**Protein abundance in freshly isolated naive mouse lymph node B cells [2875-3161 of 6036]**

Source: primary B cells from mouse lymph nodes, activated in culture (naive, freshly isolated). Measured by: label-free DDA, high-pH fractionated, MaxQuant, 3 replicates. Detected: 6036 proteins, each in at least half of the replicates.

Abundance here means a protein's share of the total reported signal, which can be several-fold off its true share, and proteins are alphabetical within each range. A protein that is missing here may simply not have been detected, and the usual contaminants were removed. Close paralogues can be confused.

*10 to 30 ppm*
Gene name	Accession	Name
Abraxas1	Q8BPZ8	BRCA1-A complex subunit Abraxas 1
Actbl2	Q8BFZ3	Beta-actin-like protein 2
Actr5	Q80US4	Actin-related protein 5
Actr8	Q8R2S9	Actin-related protein 8
Adam17	Q9Z0F8	Disintegrin and metalloproteinase domain-containing protein 17
Aftph	Q80WT5	Aftiphilin
Agap2	Q3UHD9	Arf-GAP with GTPase, ANK repeat and PH domain-containing protein 2
Akap9	Q70FJ1	A-kinase anchor protein 9
Akt1	P31750	RAC-alpha serine/threonine-protein kinase
Aldh1b1	Q9CZS1	Aldehyde dehydrogenase X, mitochondrial
Alkbh5	Q3TSG4	RNA demethylase ALKBH5
Anapc5	Q8BTZ4	Anaphase-promoting complex subunit 5
Ap5b1	Q3TAP4	AP-5 complex subunit beta-1
Arl6ip6	Q8BH07	ADP-ribosylation factor-like protein 6-interacting protein 6
Atg5	Q99J83	Autophagy protein 5
Atp2b1	G5E829	Plasma membrane calcium-transporting ATPase 1
Atp6v1d	P57746	V-type proton ATPase subunit D
Atp8a1	P70704	Phospholipid-transporting ATPase IA
Atxn10	P28658	Ataxin-10
Atxn3	Q9CVD2	Ataxin-3
Bola1	Q9D8S9	BolA-like protein 1
Borcs5	Q9D920	BLOC-1-related complex subunit 5
Borcs6	Q9D6W8	BLOC-1-related complex subunit 6
Brd9	Q3UQU0	Bromodomain-containing protein 9
Cactin	Q9CS00	Splicing factor Cactin
Casp3	P70677	Caspase-3
Cdc16	Q8R349	Cell division cycle protein 16 homolog
Cebpz	P53569	CCAAT/enhancer-binding protein zeta
Cenpc	P49452	Centromere protein C
Cep170	Q6A065	Centrosomal protein of 170 kDa
Cep43	Q66JX5	Centrosomal protein 43
Cept1	Q8BGS7	Choline/ethanolaminephosphotransferase 1
Cfap20	Q8BTU1	Cilia- and flagella-associated protein 20
Chd1l	Q9CXF7	Chromodomain-helicase-DNA-binding protein 1-like
Chm	Q9QXG2	Rab proteins geranylgeranyltransferase component A 1
Ciao1	Q99KN2	Probable cytosolic iron-sulfur protein assembly protein CIAO1
Ciapin1	Q8WTY4	Anamorsin
Clp1	Q99LI9	Polyribonucleotide 5'-hydroxyl-kinase Clp1
Cltb	Q6IRU5	Clathrin light chain B
Cnot10	Q8BH15	CCR4-NOT transcription complex subunit 10
Cnot11	Q9CWN7	CCR4-NOT transcription complex subunit 11
Cnot2	Q8C5L3	CCR4-NOT transcription complex subunit 2
Cops7b	Q8BV13	COP9 signalosome complex subunit 7b
Cops8	Q8VBV7	COP9 signalosome complex subunit 8
Coq9	Q8K1Z0	Ubiquinone biosynthesis protein COQ9, mitochondrial
Cript	O70333	Cysteine-rich PDZ-binding protein
Ctdspl2	Q8BG15	CTD small phosphatase-like protein 2
Ctu2	Q3U308	Cytoplasmic tRNA 2-thiolation protein 2
Cyfip1	Q7TMB8	Cytoplasmic FMR1-interacting protein 1
Cyld	Q80TQ2	Ubiquitin carboxyl-terminal hydrolase CYLD
Cyria	Q8BHZ0	CYFIP-related Rac1 interactor A
Dap3	Q9ER88	Small ribosomal subunit protein mS29
Dcaf1	Q80TR8	DDB1- and CUL4-associated factor 1
Ddx10	Q80Y44	Probable ATP-dependent RNA helicase DDX10
Ddx51	Q6P9R1	ATP-dependent RNA helicase DDX51
Dennd5b	A2RSQ0	DENN domain-containing protein 5B
Dhfr	P00375	Dihydrofolate reductase
Dhrs7	Q9CXR1	Dehydrogenase/reductase SDR family member 7
Dis3l2	Q8CI75	DIS3-like exonuclease 2
Dtd1	Q9DD18	D-aminoacyl-tRNA deacylase 1
Eci2	Q9WUR2	Enoyl-CoA delta isomerase 2
Eif2b5	Q8CHW4	Translation initiation factor eIF2B subunit epsilon
Eipr1	Q8K0G5	EARP and GARP complex-interacting protein 1
Emc7	Q9EP72	Endoplasmic reticulum membrane protein complex subunit 7
Engase	Q8BX80	Cytosolic endo-beta-N-acetylglucosaminidase
Eny2	Q9JIX0	Transcription and mRNA export factor ENY2
Erbin	Q80TH2	Erbin
Ercc3	P49135	General transcription and DNA repair factor IIH helicase/translocase subunit XPB
Ero1a	Q8R180	ERO1-like protein alpha
Exoc2	Q9D4H1	Exocyst complex component 2
Exoc4	O35382	Exocyst complex component 4
Exog	Q8C163	Nuclease EXOG, mitochondrial
Fam114a2	Q8VE88	Protein FAM114A2
Fam76b	Q80XP8	Protein FAM76B
Fastk	Q9JIX9	Fas-activated serine/threonine kinase
Fcho1	Q8K285	F-BAR domain only protein 1
Fcmr	A1KXC4	Immunoglobulin mu Fc receptor
Fgfr1op2	Q9CRA9	FGFR1 oncogene partner 2 homolog
Fkbp8	O35465	Peptidyl-prolyl cis-trans isomerase FKBP8
Flad1	Q8R123	FAD synthase
Fnbp4	Q6ZQ03	Formin-binding protein 4
Ftsj3	Q9DBE9	pre-rRNA 2'-O-ribose RNA methyltransferase FTSJ3
Gcdh	Q60759	Glutaryl-CoA dehydrogenase, mitochondrial
Gclm	O09172	Glutamate--cysteine ligase regulatory subunit
Gfm1	Q8K0D5	Elongation factor G, mitochondrial
Gmds	Q8K0C9	GDP-mannose 4,6 dehydratase
Gmeb1	Q9JL60	Glucocorticoid modulatory element-binding protein 1
Gnl1	P36916	Guanine nucleotide-binding protein-like 1
Gopc	Q8BH60	Golgi-associated PDZ and coiled-coil motif-containing protein
Grwd1	Q810D6	Glutamate-rich WD repeat-containing protein 1
Gsk3b	Q9WV60	Glycogen synthase kinase-3 beta
Gsr	P47791	Glutathione reductase, mitochondrial
Gtf3c3	Q3TMP1	General transcription factor IIIC, polypeptide 3
Guk1	Q64520	Guanylate kinase
Hagh	Q99KB8	Hydroxyacylglutathione hydrolase, mitochondrial
Hddc2	Q3SXD3	5'-deoxynucleotidase HDDC2
Hmbs	P22907	Porphobilinogen deaminase
Idi1	P58044	Isopentenyl-diphosphate Delta-isomerase 1
Igfbp2	P47877	Insulin-like growth factor-binding protein 2
Inpp1	P49442	Inositol polyphosphate 1-phosphatase
Ints12	Q9D168	Integrator complex subunit 12
Ints14	Q8R3P6	Integrator complex subunit 14
Ints8	Q80V86	Integrator complex subunit 8
Ints9	Q8K114	Integrator complex subunit 9
Irf4	Q64287	Interferon regulatory factor 4
Kdsr	Q6GV12	3-ketodihydrosphingosine reductase
Keap1	Q9Z2X8	Kelch-like ECH-associated protein 1
Kmt2a	P55200	Histone-lysine N-methyltransferase 2A
Kri1	Q8VDQ9	Protein KRI1 homolog
Lemd2	Q6DVA0	LEM domain-containing protein 2
Lgals3	P16110	Galectin-3
Llph	Q9D945	Protein LLP homolog
LRWD1	Q8BUI3	Leucine-rich repeat and WD repeat-containing protein 1
Ly86	O88188	Lymphocyte antigen 86
Macrod1	Q922B1	ADP-ribose glycohydrolase MACROD1
Madd	Q80U28	MAP kinase-activating death domain protein
Mapre2	Q8R001	Microtubule-associated protein RP/EB family member 2
Maz	P56671	Myc-associated zinc finger protein
Mcat	Q8R3F5	Malonyl-CoA-acyl carrier protein transacylase, mitochondrial
Meaf6	Q2VPQ9	Chromatin modification-related protein MEAF6
Mecr	Q9DCS3	Enoyl-[acyl-carrier-protein] reductase, mitochondrial
Med23	Q80YQ2	Mediator of RNA polymerase II transcription subunit 23
Mettl1	Q9Z120	tRNA (guanine-N(7)-)-methyltransferase
Mgat1	P27808	Alpha-1,3-mannosyl-glycoprotein 2-beta-N-acetylglucosaminyltransferase
Mia3	Q8BI84	Transport and Golgi organization protein 1 homolog
Mier1	Q5UAK0	Mesoderm induction early response protein 1
Mms19	Q9D071	MMS19 nucleotide excision repair protein homolog
Mpg	Q04841	DNA-3-methyladenine glycosylase
Mphosph10	Q810V0	U3 small nucleolar ribonucleoprotein protein MPP10
Mrpl13	Q9D1P0	Large ribosomal subunit protein uL13m
Mrpl15	Q9CPR5	Large ribosomal subunit protein uL15m
Mrpl37	Q921S7	Large ribosomal subunit protein mL37
Mrpl39	Q9JKF7	Large ribosomal subunit protein mL39
Mrpl41	Q9CQN7	Large ribosomal subunit protein mL41
Mrpl46	Q9EQI8	Large ribosomal subunit protein mL46
Mrps22	Q9CXW2	Small ribosomal subunit protein mS22
Mrps23	Q8VE22	Small ribosomal subunit protein mS23
Mrps35	Q8BJZ4	Small ribosomal subunit protein mS35
Mrrf	Q9D6S7	Ribosome-recycling factor, mitochondrial
Mta1	Q8K4B0	Metastasis-associated protein MTA1
Naa25	Q8BWZ3	N-alpha-acetyltransferase 25, NatB auxiliary subunit
Nbas	E9Q411	Neuroblastoma amplified sequence
Ncor2	Q9WU42	Nuclear receptor corepressor 2
Ndrg3	Q9QYF9	Protein NDRG3
Nedd1	P33215	Protein NEDD1
Nfyb	P63139	Nuclear transcription factor Y subunit beta
Ngdn	Q9DB96	Neuroguidin
Noc4l	Q8BHY2	Nucleolar complex protein 4 homolog
Nol10	Q5RJG1	Nucleolar protein 10
Nol11	Q8BJW5	Nucleolar protein 11
Nol12	Q8BG17	Nucleolar protein 12
Nsd3	Q6P2L6	Histone-lysine N-methyltransferase NSD3
Nsmce1	Q9D720	Non-structural maintenance of chromosomes element 1 homolog
Nt5c2	Q3V1L4	Cytosolic purine 5'-nucleotidase
Nup43	P59235	Nucleoporin Nup43
Osbpl7	A2A716	Oxysterol-binding protein
Osbpl9	A2A8Z1	Oxysterol-binding protein-related protein 9
P01843	P01843	Ig lambda-1 chain C region
Pank2	Q7M753	Pantothenate kinase 2, mitochondrial
Parg	O88622	Poly(ADP-ribose) glycohydrolase
Pdk1	Q8BFP9	[Pyruvate dehydrogenase (acetyl-transferring)] kinase isozyme 1, mitochondrial
Pecam1	Q08481	Platelet endothelial cell adhesion molecule
Pggt1b	Q8BUY9	Geranylgeranyl transferase type-1 subunit beta
Pgm2l1	Q8CAA7	Glucose 1,6-bisphosphate synthase
Pias4	Q9JM05	E3 SUMO-protein ligase PIAS4
Pik3cg	Q9JHG7	Phosphatidylinositol 4,5-bisphosphate 3-kinase catalytic subunit gamma isoform
Pitpnb	P53811	Phosphatidylinositol transfer protein beta isoform
Plbd1	Q8VCI0	Phospholipase B-like 1
Pole3	Q9JKP7	DNA polymerase epsilon subunit 3
Ppip5k2	Q6ZQB6	Inositol hexakisphosphate and diphosphoinositol-pentakisphosphate kinase 2
Ppm1b	P36993	Protein phosphatase 1B
Ppp1r9b	Q6R891	Neurabin-2
Ppp2r1b	Q7TNP2	Serine/threonine-protein phosphatase 2A 65 kDa regulatory subunit A beta isoform
Ppp2r5c	Q60996	Serine/threonine-protein phosphatase 2A 56 kDa regulatory subunit gamma isoform
Ppp2r5e	Q61151	Serine/threonine-protein phosphatase 2A 56 kDa regulatory subunit epsilon isoform
Ppp3r1	Q63810	Calcineurin subunit B type 1
Ppp4r1	Q8K2V1	Serine/threonine-protein phosphatase 4 regulatory subunit 1
Prpf39	Q8K2Z2	Pre-mRNA-processing factor 39
Psmg1	Q9JK23	Proteasome assembly chaperone 1
Ptcd3	Q14C51	Small ribosomal subunit protein mS39
Ptpn18	Q61152	Tyrosine-protein phosphatase non-receptor type 18
Ptpn7	Q8BUM3	Tyrosine-protein phosphatase non-receptor type 7
Pum2	Q80U58	Pumilio homolog 2
Pwp2	Q8BU03	Periodic tryptophan protein 2 homolog
Pwwp3a	Q6DID5	PWWP domain-containing DNA repair factor 3A
Q3TQI7	Q3TQI7	Splicing factor C9orf78 homolog
Rab30	Q923S9	Ras-related protein Rab-30
Rab5a	Q9CQD1	Ras-related protein Rab-5A
Rapgef1	Q91ZZ2	CRK SH3-binding GNRP
Rbbp9	O88851	Serine hydrolase RBBP9
Rbm34	Q8C5L7	RNA-binding protein 34
Rbmx	Q9WV02	RNA-binding motif protein, X chromosome
Rfk	Q8CFV9	Riboflavin kinase
Rnf2	Q9CQJ4	E3 ubiquitin-protein ligase RING2
Rpa3	Q9CQ71	Replication protein A 14 kDa subunit
Rpf1	Q7TND5	Ribosome production factor 1
Rps27l	Q6ZWY3	Small ribosomal subunit protein eS27-like
Rps6ka1	P18653	Ribosomal protein S6 kinase alpha-1
Rrp7a	Q9D1C9	Ribosomal RNA-processing protein 7 homolog A
Rrp8	Q9DB85	Ribosomal RNA-processing protein 8
Rrs1	Q9CYH6	Ribosome biogenesis regulatory protein homolog
Rsbn1	Q80T69	Lysine-specific demethylase 9
Rsbn1l	D3Z0K6	Round spermatid basic protein 1-like
Rttn	Q8R4Y8	Rotatin
Saal1	Q9D2C2	Protein SAAL1
Sar1b	Q9CQC9	Small COPII coat GTPase SAR1B
Scyl1	Q9EQC5	N-terminal kinase-like protein
Sde2	Q8K1J5	Splicing regulator SDE2
Selenow	P63300	Selenoprotein W
Sh2d3c	Q9QZS8	SH2 domain-containing protein 3C
Shc1	P98083	SHC-transforming protein 1
Sike1	Q9CPR7	Suppressor of IKBKE 1
Skic2	Q6NZR5	Superkiller complex protein 2
Slain2	Q8CI08	SLAIN motif-containing protein 2
Slc25a22	Q9D6M3	Mitochondrial glutamate carrier 1
Slc27a4	Q91VE0	Long-chain fatty acid transport protein 4
Slc9a7	Q8BLV3	Sodium/hydrogen exchanger 7
Smap1	Q91VZ6	Stromal membrane-associated protein 1
Smarcal1	Q8BJL0	SWI/SNF-related matrix-associated actin-dependent regulator of chromatin subfamily A-like protein 1
Smyd5	Q3TYX3	Protein-lysine N-trimethyltransferase SMYD5
Snapin	Q9Z266	SNARE-associated protein Snapin
Sp2	Q9D2H6	Transcription factor Sp2
Spg7	Q3ULF4	Mitochondrial inner membrane m-AAA protease component paraplegin
Srpk1	O70551	SRSF protein kinase 1
Stat5b	P42232	Signal transducer and activator of transcription 5B
Stmn1	P54227	Stathmin
Stx12	Q9ER00	Syntaxin-12
Stx6	Q9JKK1	Syntaxin-6
Syap1	Q9D5V6	Synapse-associated protein 1
Syngr2	O55101	Synaptogyrin-2
Taf10	Q8K0H5	Transcription initiation factor TFIID subunit 10
Taf5	Q8C092	Transcription initiation factor TFIID subunit 5
Taf9	Q8VI33	Transcription initiation factor TFIID subunit 9
Tapbpl	Q8VD31	Tapasin-related protein
Tasor	Q69ZR9	Protein TASOR
Tbc1d9b	Q5SVR0	TBC1 domain family member 9B
Tbcd	Q8BYA0	Tubulin-specific chaperone D
Tbpl1	P62340	TATA box-binding protein-like 1
Tex10	Q3URQ0	Testis-expressed protein 10
Tfrc	Q62351	Transferrin receptor protein 1
Timm17b	Q9Z0V7	Mitochondrial import inner membrane translocase subunit Tim17-B
Timm9	Q9WV98	Mitochondrial import inner membrane translocase subunit Tim9
Tmed2	Q9R0Q3	Transmembrane emp24 domain-containing protein 2
Tmem14c	Q9CQN6	Transmembrane protein 14C
Tmem209	Q8BRG8	Transmembrane protein 209
Tmem214	Q8BM55	Transmembrane protein 214
Tmppe	D3Z286	Transmembrane protein with metallophosphoesterase domain
Trabd	Q99JY4	TraB domain-containing protein
Trappc4	Q9ES56	Trafficking protein particle complex subunit 4
Trappc6b	Q9D289	Trafficking protein particle complex subunit 6B
Trex1	Q91XB0	Three-prime repair exonuclease 1
Trim14	Q8BVW3	Tripartite motif-containing protein 14
Trim21	Q62191	E3 ubiquitin-protein ligase TRIM21
Trim24	Q64127	Transcription intermediary factor 1-alpha
Trmt1	Q3TX08	tRNA (guanine(26)-N(2))-dimethyltransferase
Tut7	Q5BLK4	Terminal uridylyltransferase 7
Txlna	Q6PAM1	Alpha-taxilin
Uba5	Q8VE47	Ubiquitin-like modifier-activating enzyme 5
Ube2d2	P62838	Ubiquitin-conjugating enzyme E2 D2
Ube2o	Q6ZPJ3	(E3-independent) E2 ubiquitin-conjugating enzyme UBE2O
Ubp1	Q811S7	Upstream-binding protein 1
Ubqln4	Q99NB8	Ubiquilin-4
Ubxn6	Q99PL6	UBX domain-containing protein 6
Uimc1	Q5U5Q9	BRCA1-A complex subunit RAP80
Usf2	Q64705	Upstream stimulatory factor 2
Vamp8	O70404	Vesicle-associated membrane protein 8
Vars2	Q3U2A8	Valine--tRNA ligase, mitochondrial
Vps13c	Q8BX70	Intermembrane lipid transfer protein VPS13C
Vps26c	O35075	Vacuolar protein sorting-associated protein 26C
Vps41	Q5KU39	Vacuolar protein sorting-associated protein 41 homolog
Vps53	Q8CCB4	Vacuolar protein sorting-associated protein 53 homolog
Vps8	Q0P5W1	Vacuolar protein sorting-associated protein 8 homolog
Vwa5a	Q99KC8	von Willebrand factor A domain-containing protein 5A
Vwa8	Q8CC88	von Willebrand factor A domain-containing protein 8
Wdr6	Q99ME2	tRNA (34-2'-O)-methyltransferase regulator WDR6
Wdr74	Q8VCG3	WD repeat-containing protein 74
Wdr77	Q99J09	Methylosome protein WDR77
Wiz	O88286	Protein Wiz
Wrnip1	Q91XU0	ATPase WRNIP1
Xpnpep3	B7ZMP1	Xaa-Pro aminopeptidase 3
Xpo4	Q9ESJ0	Exportin-4
Xpo6	Q924Z6	Exportin-6
Ythdf3	Q8BYK6	YTH domain-containing family protein 3
Zbtb2	Q3V3W4	Zinc finger and BTB domain containing 2
Zc3h13	E9Q784	Zinc finger CCCH domain-containing protein 13
Zmynd11	Q8R5C8	Zinc finger MYND domain-containing protein 11
Znf740	Q6NZQ6	Zinc finger protein 740